## Drosophila melanogaster Q9VXA9 (RE04047p)

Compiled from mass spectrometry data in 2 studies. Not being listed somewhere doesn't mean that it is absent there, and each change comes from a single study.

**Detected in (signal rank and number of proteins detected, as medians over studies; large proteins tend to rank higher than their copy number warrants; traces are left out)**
  larva; no. 3300 of 5000 (1 study)
  prepupa; no. 4000 of 6900 (1 study)
  testis; no. 3700 of 5700 (1 study)